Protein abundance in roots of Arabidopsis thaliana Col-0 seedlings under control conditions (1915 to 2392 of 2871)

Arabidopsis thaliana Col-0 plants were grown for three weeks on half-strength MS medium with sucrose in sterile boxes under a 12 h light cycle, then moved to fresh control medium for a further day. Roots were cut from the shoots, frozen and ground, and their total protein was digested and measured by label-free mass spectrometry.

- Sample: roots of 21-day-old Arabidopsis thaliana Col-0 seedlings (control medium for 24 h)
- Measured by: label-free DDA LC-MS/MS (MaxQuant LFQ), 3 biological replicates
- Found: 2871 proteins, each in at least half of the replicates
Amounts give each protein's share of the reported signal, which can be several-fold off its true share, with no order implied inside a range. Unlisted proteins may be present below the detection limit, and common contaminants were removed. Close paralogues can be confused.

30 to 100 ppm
id	description
4CL1	4-coumarate--CoA ligase 1
AAO2	Indole-3-acetaldehyde oxidase
ACR11	ACT domain-containing protein ACR11
AMPD	AMP deaminase
AMT1-3	Ammonium transporter 1 member 3
AP2M	AP-2 complex subunit mu
AP4M	AP-4 complex subunit mu
AT1G23440	Peptidase C15%2C pyroglutamyl peptidase I-like protein
At1g63310	Uncharacterized protein At1g63310
At1g64330	myosin heavy chain-like protein
At1g66680	S-adenosyl-L-methionine-dependent methyltransferases superfamily protein
At1g67280	Probable lactoylglutathione lyase, chloroplastic
AT1G76140	Prolyl oligopeptidase family protein
At1g77710	Ubiquitin-fold modifier 1
At2g02050	NADH dehydrogenase [ubiquinone] 1 beta subcomplex subunit 7
At2g17340	Damage-control phosphatase At2g17340
At2g28430	zinc finger%2C C3HC4 type family protein
AT2G33590	NAD(P)-binding Rossmann-fold superfamily protein
At2g34160	Uncharacterized protein At2g34160
At2g39420	alpha/beta-Hydrolases superfamily protein
At2g45060	alanine-tRNA ligase
AT3G05000.1	Transport protein particle (TRAPP) component
At3g07680	Transmembrane emp24 domain-containing protein p24beta2
AT3G18430	Calcium-binding EF-hand family protein
AT3G30841	Cofactor-independent phosphoglycerate mutase
At4g01700	Chitinase family protein
At4g12390	pectin methylesterase inhibitor 1
AT4G13350	NSP (nuclear shuttle protein)-interacting GTPase
AT4G16380	Heavy metal transport/detoxification superfamily protein
AT4G22010.1	SKU5 similar 4
At4g24130	DUF538 family protein (Protein of unknown function%2C DUF538)
At4g24330	At4g24330
At4g32130	ER membrane protein complex subunit 7 homolog
At5g02240	Uncharacterized protein At5g02240
At5g07910	Leucine-rich repeat (LRR) family protein
AT5G08060.1	furry
AT5G15910	NAD(P)-binding Rossmann-fold superfamily protein
At5g16450/At3g02770	Putative 4-hydroxy-4-methyl-2-oxoglutarate aldolase 2
At5g16590	Probable inactive receptor kinase At5g16590
AT5G17000	Zinc-binding dehydrogenase family protein
AT5G19140	aluminum induced protein with YGL and LRDR motifs
At5g19680	Protein phosphatase 1 regulatory inhibitor subunit PPP1R7 homolog
AT5G37475	Translation initiation factor eIF3 subunit
AT5G45500.8	RNI-like superfamily protein
At5g48960	HAD-superfamily hydrolase%2C subfamily IG%2C 5-nucleotidase
ATS3B	Embryo-specific protein ATS3B
BCE2	Lipoamide acyltransferase component of branched-chain alpha-keto acid dehydrogenase complex, mitochondrial
CEP2	KDEL-tailed cysteine endopeptidase CEP2
CKA1/CKA3/CKA2	Casein kinase II subunit alpha-1
CSP3	Cold shock domain-containing protein 3
CuAOzeta	Amine oxidase [copper-containing] zeta, peroxisomal
CYS5	Cysteine proteinase inhibitor 5
D14	Strigolactone esterase D14
DEK1	DEK domain-containing chromatin-associated protein 1
EXO70A1	Exocyst complex component EXO70A1
FKBP16-3	Peptidyl-prolyl cis-trans isomerase FKBP16-3, chloroplastic
FLK	Flowering locus K homology domain
GLTP1	Glycolipid transfer protein 1
GPAT9	Glycerol-3-phosphate acyltransferase 9
HIPL2	HIPL2 protein
HOL3	Probable thiol methyltransferase 2
JAL20	Jacalin-related lectin 20
JAL32	Jacalin-related lectin 32
JAL4	Jacalin-related lectin 4
LA1	La protein 1
LOG8	Cytokinin riboside 5'-monophosphate phosphoribohydrolase LOG8
MAP1A	Methionine aminopeptidase 1A
MAP2B	Methionine aminopeptidase 2B
MPC3/MPC2	Mitochondrial pyruvate carrier 3
MPK3	Mitogen-activated protein kinase 3
MSR4	Peptide methionine sulfoxide reductase A4, chloroplastic
NAA10	N-terminal acetyltransferase A complex catalytic subunit NAA10
NAT6	Nucleobase-ascorbate transporter 6
NMT1	Glycylpeptide N-tetradecanoyltransferase 1
NOP5-1	Probable nucleolar protein 5-1
OST3B	Probable dolichyl-diphosphooligosaccharide--protein glycosyltransferase subunit 3B
PAE5	Pectin acetylesterase 5
PAP4	Probable plastid-lipid-associated protein 4, chloroplastic
PAPP5	Serine/threonine-protein phosphatase 5
PAT1	Anthranilate phosphoribosyltransferase, chloroplastic
PCBER1	Phenylcoumaran benzylic ether reductase 1
PER17	Peroxidase 17
PEX22	Peroxisome biogenesis protein 22
PHS2	Alpha-glucan phosphorylase 2, cytosolic
PLC1/PLC4/PLC3	Phosphoinositide phospholipase C 1
PP2A1	Protein PHLOEM PROTEIN 2-LIKE A1
PPOX2	Protoporphyrinogen oxidase 2, chloroplastic/mitochondrial
PPRD2	Polyprenal reductase 2
PUR7	Phosphoribosylaminoimidazole-succinocarboxamide synthase, chloroplastic
RABA2C/RABA2B	Ras-related protein RABA2c
RANGAP2	RAN GTPase-activating protein 2
RH7	DEAD-box ATP-dependent RNA helicase 7
RPL18B	Large ribosomal subunit protein eL18y
RPL9D	Large ribosomal subunit protein uL6x
SAT5	Serine acetyltransferase 5
SR34A	Serine/arginine-rich splicing factor SR34A
SSL8	Protein STRICTOSIDINE SYNTHASE-LIKE 8
TIM13	Mitochondrial import inner membrane translocase subunit TIM13
TMN7	Transmembrane 9 superfamily member 7
TOM20-2	Mitochondrial import receptor subunit TOM20-2
UBC35	Ubiquitin-conjugating enzyme E2 35
UGE5	UDP-glucose 4-epimerase 5
UGT80A2	Sterol 3-beta-glucosyltransferase UGT80A2
UMK1	Probable UMP-CMP kinase 1
VCL1	Protein VACUOLELESS1
VPS41	Vacuolar protein sorting-associated protein 41 homolog
XYN3	Endo-1,4-beta-xylanase 3

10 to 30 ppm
gene_or_accession	protein
AAE15	Long-chain-fatty-acid--[acyl-carrier-protein] ligase AEE15, chloroplastic
AAP19-1/AAP19-2	AP-1 complex subunit sigma-1
ABCB21	ABC transporter B family member 21
ACA1	Calcium-transporting ATPase 1
ADG2	Glucose-1-phosphate adenylyltransferase large subunit 1, chloroplastic
ADT5/ADT4	Arogenate dehydratase 5, chloroplastic
AKR4C8	Aldo-keto reductase family 4 member C8
ALAAT2	Alanine aminotransferase 2, mitochondrial
ALY2	THO complex subunit 4B
AMT1-1/AMT1-4	Ammonium transporter 1 member 1
ANN3	Annexin D3
APG	GDSL esterase/lipase APG
APK1	Adenylyl-sulfate kinase 1, chloroplastic
APR1	5'-adenylylsulfate reductase 1, chloroplastic
APR2	5'-adenylylsulfate reductase 2, chloroplastic
APX5	L-ascorbate peroxidase 5, peroxisomal
APXT	L-ascorbate peroxidase T, chloroplastic
ASE1	Amidophosphoribosyltransferase 1, chloroplastic
ASN2	Asparagine synthetase [glutamine-hydrolyzing] 2
AT1G01170	ozone-responsive stress-like protein (DUF1138)
AT1G02080	transcription regulator
At1g04040	HAD superfamily%2C subfamily IIIB acid phosphatase
At1g05350	Ubiquitin-like modifier-activating enzyme 5
At1g09870	histidine acid phosphatase family protein
At1g17620	Late embryogenesis abundant (LEA) hydroxyproline-rich glycoprotein family
AT1G19530	DNA polymerase epsilon catalytic subunit A
AT1G21080	DNAJ heat shock N-terminal domain-containing protein
At1g26460	Pentatricopeptide repeat-containing protein At1g26460, mitochondrial
At1g27020	plant/protein
At1g27090	glycine-rich protein
At1g27190	Probable inactive receptor kinase At1g27190
At1g34750	Probable protein phosphatase 2C 10
AT1G36280	L-Aspartase-like family protein
At1g36730	Probable eukaryotic translation initiation factor 5-1
At1g43190	Polypyrimidine tract-binding protein homolog 3
At1g43690	ubiquitin interaction motif-containing protein
AT1G48860.1	RNA 3-terminal phosphate cyclase/enolpyruvate transferase%2C alpha/beta
At1g49750	Leucine-rich repeat (LRR) family protein
At1g52670	Single hybrid motif superfamily protein
AT1G54090.1	exocyst subunit exo70 family protein D2
At1g54220	Dihydrolipoyllysine-residue acetyltransferase component 3 of pyruvate dehydrogenase complex, mitochondrial
At1g58280	Phosphoglycerate mutase-like protein 2
AT1G64650	Major facilitator superfamily protein
At1g66530	Arginine--tRNA ligase, cytoplasmic
At1g66800	NAD(P)-binding Rossmann-fold superfamily protein
At1g67360	REF/SRPP-like protein At1g67360
AT1G69510	cAMP-regulated phosphoprotein 19-related protein
AT1G70570	anthranilate phosphoribosyltransferase
AT1G78150	N-lysine methyltransferase
At1g78860	EP1-like glycoprotein 4
At1g79990	Coatomer subunit beta'-1
At2g01600	Putative clathrin assembly protein At2g01600
AT2G18360	alpha/beta-Hydrolases superfamily protein
At2g18510	RNA-binding (RRM/RBD/RNP motifs) family protein
AT2G18770	P-loop containing nucleoside triphosphate hydrolases superfamily protein
AT2G32090.2	Lactoylglutathione lyase / glyoxalase I family protein
At2g33410	RNA-binding (RRM/RBD/RNP motifs) family protein
At2g34460	Uncharacterized protein At2g34460, chloroplastic
At2g35605	SWIB/MDM2 domain superfamily protein
At2g37500	Arginine biosynthesis bifunctional protein ArgJ, chloroplastic
At2g38000	chaperone protein dnaJ-like protein
At2g42690	Phospholipase A1-IIdelta
At2g43945	Cysteine sulfinate desulfinase/cysteine desulfurase and related enzymes
AT2G45990	ribosomal RNA small subunit methyltransferase G
At2g47380	Probable cytochrome c oxidase subunit 5C-1
AT2G47640	Small nuclear ribonucleoprotein family protein
At3g05230	Signal peptidase complex subunit 3A
AT3G08030	DNA-directed RNA polymerase subunit beta (Protein of unknown function%2C DUF642)
At3g09350	Fes1A
AT3G11450.1	DnaJ and Myb-like DNA-binding domain-containing protein
At3g11800	Expp1 protein
At3g13560	Glucan endo-1,3-beta-glucosidase 4
At3g14920	Peptide-N4-(N-acetyl-beta-glucosaminyl)asparagine amidase A protein
At3g15020	Malate dehydrogenase 2, mitochondrial
At3g15360	Thioredoxin M4, chloroplastic
AT3G21600	Senescence/dehydration-associated protein-like protein
AT3G22220	hAT transposon superfamily
At3g22520	spindle assembly abnormal protein
At3g25290	Cytochrome b561 and DOMON domain-containing protein At3g25290
At3g27390	Uncharacterized membrane protein At3g27390
AT3G27570	Sucrase/ferredoxin-like family protein
AT3G45190	SIT4 phosphatase-associated family protein
At3g45770	Enoyl-[acyl-carrier-protein] reductase, mitochondrial
AT3G47000	Glycosyl hydrolase family protein
At3g47200	UPF0481 protein At3g47200
At3g51000	alpha/beta-Hydrolases superfamily protein
At3g51350	Eukaryotic aspartyl protease family protein
AT3G57790	Pectin lyase-like superfamily protein
At3g58660	Ribosomal protein L1p/L10e family
AT3G61870	plant/protein
At3g62310	Probable pre-mRNA-splicing factor ATP-dependent RNA helicase DEAH2
At3g62560	Ras-related small GTP-binding family protein
At4g00670	Remorin family protein
AT4G01870	tolB protein-like protein
At4g02340	alpha/beta-Hydrolases superfamily protein
At4g02860	Phenazine biosynthesis PhzC/PhzF protein
At4g06744	Uncharacterized protein At4g06744
At4g12340	copper ion binding protein
At4g12590	ER membrane protein complex subunit-like protein (Protein of unknown function DUF106%2C transmembrane)
AT4G15020.2	hAT transposon superfamily
At4g15545	Uncharacterized protein At4g15545
AT4G17100.2	poly(U)-specific endoribonuclease-B protein
AT4G22690	cytochrome P450%2C family 706%2C subfamily A%2C polypeptide 2
AT4G26210	Mitochondrial ATP synthase subunit G protein
At4g27640	ARM repeat superfamily protein
AT4G31340	myosin heavy chain-like protein
At4g31790	Probable diphthine methyl ester synthase
At4g33640	Costars family protein At4g33640
At4g34215	Probable carbohydrate esterase At4g34215
At4g36945	PLC-like phosphodiesterases superfamily protein
AT4G38550	phospholipase-like protein (PEARLI 4) family protein
At4g39280	Phenylalanine--tRNA ligase alpha subunit, cytoplasmic
AT5G01010	retinal-binding protein
At5g01750	Protein LURP-one-related 15
At5g02050	Mitochondrial glycoprotein family protein
AT5G02740	Ribosomal protein S24e family protein
At5g07830	Heparanase-like protein 1
At5g08180	H/ACA ribonucleoprotein complex subunit 2-like protein
AT5G10330.8	histidinol phosphate aminotransferase 1
AT5G10780	ER membrane protein complex subunit-like protein
At5g11680	classical AGP protein
At5g12940	Leucine-rich repeat (LRR) family protein
At5g12950	proline-tRNA ligase (DUF1680)
At5g13560	structural maintenance of chromosomes protein
At5g14170	SWI/SNF complex component SNF12 homolog
AT5G16550.1	voltage-dependent L-type calcium channel subunit
AT5G17710.3	Co-chaperone GrpE family protein
At5g18400	Anamorsin homolog
AT5G20660	Zn-dependent exopeptidases superfamily protein
AT5G23840	MD-2-related lipid recognition domain-containing protein
AT5G24165	(thale cress) hypothetical protein
At5g24710	Transducin/WD40 repeat-like superfamily protein
AT5G25770	alpha/beta-Hydrolases superfamily protein
AT5G39970	catalytics
AT5G40510.1	Sucrase/ferredoxin-like family protein
At5g42720	Glycosyl hydrolase family 17 protein
AT5G43960.2	Nuclear transport factor 2 (NTF2) family protein with RNA binding (RRM-RBD-RNP motifs) domain-containing protein
AT5G44730	Haloacid dehalogenase-like hydrolase (HAD) superfamily protein
AT5G45170	Haloacid dehalogenase-like hydrolase (HAD) superfamily protein
At5g45490	Probable disease resistance protein At5g45490
At5g47540	Putative MO25-like protein At5g47540
AT5G47950.1	HXXXD-type acyl-transferase family protein
At5g49770	Probable leucine-rich repeat receptor-like protein kinase At5g49770
At5g60530	late embryogenesis abundant protein-related / LEA protein-like protein
At5g61970	signal recognition particle-related / SRP-like protein
AT5G62350.1	Plant invertase/pectin methylesterase inhibitor superfamily protein
AT5G66920.1	SKU5 similar 17
ATG3	Autophagy-related protein 3
AXR1	NEDD8-activating enzyme E1 regulatory subunit AXR1
BETAB-AD	Beta-adaptin-like protein B
BGAL8	Beta-galactosidase 8
BGLU46	Beta-glucosidase 46
BIG	Auxin transport protein BIG
BIG3	Brefeldin A-inhibited guanine nucleotide-exchange protein 3
BON1	Protein BONZAI 1
CAD1	Probable cinnamyl alcohol dehydrogenase 1
CALS10	Callose synthase 10
CALS2/CALS1	Callose synthase 2
CALS9	Callose synthase 9
CAR7	Protein C2-DOMAIN ABA-RELATED 7
CB5-A	Cytochrome b5 isoform A
CBL3/CBL2	Calcineurin B-like protein 3
CBSCBS2	SNF1-related protein kinase regulatory subunit gamma-1-like
CCaP2	Cytosolic calcium-binding protein 2
CERK1	Chitin elicitor receptor kinase 1
CHLP	Geranylgeranyl diphosphate reductase, chloroplastic
CHY1	3-hydroxyisobutyryl-CoA hydrolase 1
CIPK8	CBL-interacting serine/threonine-protein kinase 8
CLC-A	Chloride channel protein CLC-a
CLPB3	Chaperone protein ClpB3, chloroplastic
CLPC2	Chaperone protein ClpC2, chloroplastic
CLPP6	ATP-dependent Clp protease proteolytic subunit 6, chloroplastic
CLPR1	ATP-dependent Clp protease proteolytic subunit-related protein 1, chloroplastic
CLPR4	ATP-dependent Clp protease proteolytic subunit-related protein 4, chloroplastic
CLPT1	ATP-dependent Clp protease ATP-binding subunit CLPT1, chloroplastic
CML50	Probable calcium-binding protein CML50
CP12-1	Calvin cycle protein CP12-1, chloroplastic
CPK1	Calcium-dependent protein kinase 1
CRT3	Calreticulin-3
CRWN4/BCAT5	Protein CROWDED NUCLEI 4
CSI1	Protein CELLULOSE SYNTHASE INTERACTIVE 1
CSN1	COP9 signalosome complex subunit 1
CSN5A	COP9 signalosome complex subunit 5a
CSP1	Cold shock protein 1
CuAOgamma1	Amine oxidase [copper-containing] gamma 1
CXXS1	Thioredoxin-like protein CXXS1
CYB561C	Probable transmembrane ascorbate ferrireductase 3
CYP18-2	Peptidyl-prolyl cis-trans isomerase CYP18-2
CYP21-4	Peptidyl-prolyl cis-trans isomerase CYP21-4
CYP71B6	Cytochrome P450 71B6
CYP71B7	Cytochrome P450 71B7
CYP83A1	Cytochrome P450 83A1
CYP98A3	Cytochrome P450 98A3
CYTB5-B	Cytochrome b5 isoform B
CYTC-2	Cytochrome c-2
DAPF	Diaminopimelate epimerase, chloroplastic
DCAF1	DDB1- and CUL4-associated factor homolog 1
DCP5	Protein decapping 5
DHNAT1	1,4-dihydroxy-2-naphthoyl-CoA thioesterase 1
DRP3B	Dynamin-related protein 3B
DSEL	Phospholipase A1-IIgamma
DSK2A	Ubiquitin domain-containing protein DSK2a
ECHIA	Probable enoyl-CoA hydratase 1, peroxisomal
ECT2	YTH domain-containing protein ECT2
EFTS	Elongation factor Ts, mitochondrial
EIF2A	Eukaryotic translation initiation factor 2 subunit alpha
ERDJ2A	DnaJ protein ERDJ2A
ERF1-1	Eukaryotic peptide chain release factor subunit 1-1
ETFA	Electron transfer flavoprotein subunit alpha, mitochondrial
ETFB	Electron transfer flavoprotein subunit beta, mitochondrial
FAB2	Stearoyl-[acyl-carrier-protein] 9-desaturase 7, chloroplastic
FACE1	CAAX prenyl protease 1 homolog
FAHD1	Oxaloacetate tautomerase FAHD1, mitochondrial
FKBP12	Peptidyl-prolyl cis-trans isomerase FKBP12
FKBP15-1	Peptidyl-prolyl cis-trans isomerase FKBP15-1
FLP2	Flowering-promoting factor 1-like protein 2
FLS5	Probable flavonol synthase 5
FOLD1	Bifunctional protein FolD 1, mitochondrial
FREE1	Protein FREE1
GAT1	Thioredoxin M3, chloroplastic
GID8	Protein GID8 homolog
GLO5	Glycolate oxidase 3
GLX2-4	Probable hydroxyacylglutathione hydrolase 2, chloroplastic
GPX8	Probable glutathione peroxidase 8
GRXS14	Monothiol glutaredoxin-S14, chloroplastic
GSTU7	Glutathione S-transferase U7
GULLO3	L-gulonolactone oxidase 3
HAG2	Histone acetyltransferase type B catalytic subunit
HCF244	Protein HIGH CHLOROPHYLL FLUORESCENCE PHENOTYPE 244, chloroplastic
HIR4	Hypersensitive-induced response protein 4
HISN1A	ATP phosphoribosyltransferase 1, chloroplastic
HMT-2	Homocysteine S-methyltransferase 2
HP30-1	Chloroplastic import inner membrane translocase subunit HP30-1
HSP70-2/HSP70-18	Heat shock 70 kDa protein 2
HST	Shikimate O-hydroxycinnamoyltransferase
ILR1	IAA-amino acid hydrolase ILR1
IPS3/IPS2/IPS1	Probable inositol 3-phosphate synthase isozyme 3
ISPG	4-hydroxy-3-methylbut-2-en-1-yl diphosphate synthase (ferredoxin), chloroplastic
ITPK4	Inositol 1,3,4-trisphosphate 5/6-kinase 4
JAR1	Jasmonoyl--L-amino acid synthetase JAR1
JMJ30	Lysine-specific demethylase JMJ30
KAKU4	Protein KAKU4
KAS2	3-oxoacyl-[acyl-carrier-protein] synthase II, chloroplastic
KEU	SNARE-interacting protein KEULE
LGALDH	L-galactose dehydrogenase
LIGB	Extradiol ring-cleavage dioxygenase
LPR2	Multicopper oxidase LPR2
LTPG14/LTPG13	Non-specific lipid transfer protein GPI-anchored 14
MAM1	Methylthioalkylmalate synthase 1, chloroplastic
MAP65-1	65-kDa microtubule-associated protein 1
MBF1A	Multiprotein-bridging factor 1a
MCTP9	Multiple C2 domain and transmembrane region protein 9
MIK2	MDIS1-interacting receptor like kinase 2
MOS11	Protein MODIFIER OF SNC1 11
MPPalpha2	Probable mitochondrial-processing peptidase subunit alpha-2, chloroplastic/mitochondrial
MSRB2	Peptide methionine sulfoxide reductase B2, chloroplastic
MTK	Methylthioribose kinase
MTN1	5'-methylthioadenosine nucleosidase
NAGLU	Alpha-N-acetylglucosaminidase
NFYC3/NFYC9	Nuclear transcription factor Y subunit C-3
NIA2	Nitrate reductase [NADH] 2
NLP2	Deaminated glutathione amidase, chloroplastic/cytosolic
NOI4	Protein NOI4
NRPB1	DNA-directed RNA polymerase II subunit RPB1
NRPB3	DNA-directed RNA polymerases II, IV and V subunit 3
NSH3	Nucleoside hydrolase 3
NSP3	Thiohydroximate-O-sulfate sulfur/sulfate-lyase (nitrile-forming) NSP3
NUP50A	Nuclear pore complex protein NUP50A
OEP37	Outer envelope pore protein 37, chloroplastic
OST1A	Dolichyl-diphosphooligosaccharide--protein glycosyltransferase subunit 1A
OTU1	OVARIAN TUMOR DOMAIN-containing deubiquitinating enzyme 1
P4H2	Prolyl 4-hydroxylase 2
PAP9	Probable plastid-lipid-associated protein 9, chloroplastic
PDLP5	Plasmodesmata-located protein 5
PER42	Peroxidase 42
PER51	Peroxidase 51
PES	Pescadillo homolog
PFP-ALPHA2	Pyrophosphate--fructose 6-phosphate 1-phosphotransferase subunit alpha 2
PGDH2	D-3-phosphoglycerate dehydrogenase 2, chloroplastic
PGM	Phosphoglycerate mutase-like protein
PHS1	Alpha-glucan phosphorylase 1
PIRL4	Plant intracellular Ras-group-related LRR protein 4
PP2A5	Serine/threonine-protein phosphatase PP2A-5 catalytic subunit
PP2AB2	Serine/threonine protein phosphatase 2A 55 kDa regulatory subunit B beta isoform
PPC4-2	Probable protein phosphatase 2C 21
PPL1	PsbP-like protein 1, chloroplastic
PRMT11	Protein arginine N-methyltransferase 1.1
PRR2	Pinoresinol reductase 2
PSB27-1	Photosystem II repair protein PSB27-H1, chloroplastic
PVA42	Vesicle-associated protein 4-2
PYRD	Dihydroorotate dehydrogenase (quinone), mitochondrial
QCR6-1/QCR6-2	Cytochrome b-c1 complex subunit 6-1, mitochondrial
RABG3A	Ras-related protein RABG3a
RABG3B	Ras-related protein RABG3b
RABG3E	Ras-related protein RABG3e
RANBP1C	Ran-binding protein 1 homolog c
REM19	B3 domain-containing protein REM19
REP	Rab escort protein 1
RFS5	Probable galactinol--sucrose galactosyltransferase 5
RGGB	RGG repeats nuclear RNA binding protein B
RH8	DEAD-box ATP-dependent RNA helicase 8
RHIP1	RGS1-HXK1-interacting protein 1
RHM3/RHM2	Trifunctional UDP-glucose 4,6-dehydratase/UDP-4-keto-6-deoxy-D-glucose 3,5-epimerase/UDP-4-keto-L-rhamnose-reductase RHM3
RPL19B	Large ribosomal subunit protein eL19z
rpl2-A	Large ribosomal subunit protein uL2cz/uL2cy
RPL3A	Large ribosomal subunit protein uL3c
RPL4	Large ribosomal subunit protein uL4c
RPN3B	26S proteasome non-ATPase regulatory subunit 3 homolog B
rps3	Small ribosomal subunit protein uS3c
rps7-A	Small ribosomal subunit protein uS7cz/uS7cy
RRA3	Arabinosyltransferase RRA3
RTNLB9/3BETAHSD/D3	Reticulon-like protein B9
SAC7	Phosphoinositide phosphatase SAC7
SBT3.6	Subtilisin-like protease SBT3.6
SCC3	Sister-chromatid cohesion protein 3
SCPL49	Serine carboxypeptidase-like 49
SDH7B	Succinate dehydrogenase subunit 7B, mitochondrial
SDHAF2	Succinate dehydrogenase assembly factor 2, mitochondrial
SEC221	25.3 kDa vesicle transport protein SEC22-1
SEC24B	Protein transport protein SEC24 B
SEC24C	Protein transport protein SEC24 C
SEC5A	Exocyst complex component SEC5A
SGPP	Haloacid dehalogenase-like hydrolase domain-containing protein Sgpp
SH3P1	SH3 domain-containing protein 1
SKIP	SNW/SKI-interacting protein
SKP1B	SKP1-like protein 1B
SMC3	Structural maintenance of chromosomes protein 3
SNF4	Sucrose nonfermenting 4-like protein
SPP	Signal peptide peptidase
SPP2	Probable sucrose-phosphatase 2
SRK2C	Serine/threonine-protein kinase SRK2C
SRP-54C/SRP-54B	Signal recognition particle subunit SRP54 3
STIC2/At4g30620	Nucleoid-associated protein At2g24020, chloroplastic
STP4	Sugar transport protein 4
STR9	Rhodanese-like domain-containing protein 9, chloroplastic
STT3A	Dolichyl-diphosphooligosaccharide--protein glycosyltransferase subunit STT3A
SUFE1	SufE-like protein 1, chloroplastic/mitochondrial
SULTR1;2	Sulfate transporter 1.2
SYP122	Syntaxin-122
TAAC	Thylakoid ADP,ATP carrier protein, chloroplastic
TDX	TPR repeat-containing thioredoxin TDX
TGA5/TGA6/TGA2	Transcription factor TGA5
TGD2	Protein TRIGALACTOSYLDIACYLGLYCEROL 2, chloroplastic
TGG2	Myrosinase 2
TIM17-2	Mitochondrial import inner membrane translocase subunit TIM17-2
TMN12	Transmembrane 9 superfamily member 12
TOC159	Translocase of chloroplast 159, chloroplastic
TOL9	TOM1-like protein 9
TOM2A	Tobamovirus multiplication protein 2A
TOM5	Mitochondrial import receptor subunit TOM5 homolog
TPK1/TPK2	Thiamine pyrophosphokinase 1
TRI	Tropinone reductase homolog At2g29330
TRS130	Trafficking protein particle complex II-specific subunit 130 homolog
TUBB8	Tubulin beta-8 chain
U2AF65A	Splicing factor U2af large subunit A
UBA2	Ubiquitin-activating enzyme E1 2
UBA2C	UBP1-associated protein 2C
UCC3	Uclacyanin-3
UGT71C3	UDP-glycosyltransferase 71C3
UGT72E2	UDP-glycosyltransferase 72E2
UGT74F2	UDP-glycosyltransferase 74F2
UGT76B1	UDP-glycosyltransferase 76B1
UGT89C1	Flavonol 7-O-rhamnosyltransferase
USP	UDP-sugar pyrophosphorylase
VPS24-1	Vacuolar protein sorting-associated protein 24 homolog 1
VPS32.2	Vacuolar protein sorting-associated protein 32 homolog 2
VPS39	Vacuolar sorting protein 39
WIN2/At5g10740/At5g24940	Probable protein phosphatase 2C 59
XI-K	Myosin-17
XTH4	Xyloglucan endotransglucosylase/hydrolase protein 4
YIP4B	Protein YIP4b